Title: TIM9 Mitochondrial import inner membrane translocase subunit TIM9, Saccharomyces cerevisiae [O74700]

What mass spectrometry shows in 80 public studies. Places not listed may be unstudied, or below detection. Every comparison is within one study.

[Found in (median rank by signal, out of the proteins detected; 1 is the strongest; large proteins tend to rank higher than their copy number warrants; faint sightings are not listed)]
• colonies	#370 of 2500 (1 study)
• cultured cells	#780 of 3300 (66 studies, middle half 560 to 1000)
• meiotic cells	#950 of 2600 (1 study)
• yeast bread (Triticum aestivum with Saccharomyces cerevisiae)	#810 of 1400 (1 study)

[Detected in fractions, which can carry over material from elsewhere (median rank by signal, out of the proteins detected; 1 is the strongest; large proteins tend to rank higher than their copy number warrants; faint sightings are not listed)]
• cultured cells, mitochondria	#70 of 2900 (4 studies, 38 to 130)
• cultured cells, nucleus	#87 of 3300 (1 study)
• cultured cells, 3,000 g pellet	#150 of 3900 (1 study)
• cultured cells, 1,000 g pellet	#160 of 3900 (1 study)
• cultured cells, 6,000 g pellet	#400 of 4000 (1 study)
• cultured cells, insoluble fraction	#870 of 3200 (1 study)

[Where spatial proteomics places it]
• mitochondrion	yeast cells

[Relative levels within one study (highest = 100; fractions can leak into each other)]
• fractions of cultured cells: whole 100, crude membranes 54, ER membranes, Rtn1 immunoisolation 15, carbonate-washed membranes 5
• fractions of cultured cells: 3,000 g pellet 100, 1,000 g pellet 87, 6,000 g pellet 25, cytosol 5, down to 78,000 g pellet 1

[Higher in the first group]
• Saccharomyces cerevisiae cells; ethanol vs glucose as carbon source, wild type: 3.3-fold (n=4)
• whole cells of Saccharomyces cerevisiae strain BY4741; oleate vs glucose as carbon source: 1.6-fold (n=4)
• haploid Saccharomyces cerevisiae cells grown in SCD medium; prior heat shock vs no heat shock, 1 h glucose starvation: 1.8-fold (n=4)

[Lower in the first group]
• Saccharomyces cerevisiae cells grown in synthetic complete glucose medium; ups1Δ vs wild type: 1.8-fold (n=4)
• Saccharomyces cerevisiae cells; 42 °C for 60 min vs 25 °C, Hsf1-depleted Msn2/4-deleted cells: 3.8-fold (n=3)
• Saccharomyces cerevisiae cells; 37 °C for 60 min vs 25 °C, Hsf1-depleted Msn2/4-deleted cells: 2-fold (n=3)
• whole-cell homogenate of Saccharomyces cerevisiae (strain SSY122) cells grown in SCD medium; 8 mM DTT (2 h) vs untreated: 2.8-fold (n=3)
• whole-cell lysates of W303 yeast expressing V5-Pdr3; Su9 presequence-Mge1 vs native Mge1, both under PSD1 overexpression stress: 2.7-fold (n=3)

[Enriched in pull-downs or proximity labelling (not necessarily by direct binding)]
• pull-downs from Saccharomyces cerevisiae cell lysates; microcystin-LR beads (exponentially growing cells) vs empty beads: 2.1-fold (n=3)
• streptavidin pull-downs of biotinylated proteins from isolated mitochondria of Saccharomyces cerevisiae; intermembrane space APEX vs no APEX, wild type: 150-fold (n=4)

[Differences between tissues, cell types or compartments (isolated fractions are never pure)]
• Saccharomyces cerevisiae cells expressing Elo3 bait grown in SCD complete medium; Elo3-isolated ER membranes vs whole cell lysate: 2.8-fold lower (n=3)
• Saccharomyces cerevisiae cells expressing Rtn1 bait grown in SCD complete medium; Rtn1-isolated ER membranes vs whole cell lysate: 3.8-fold lower (n=3)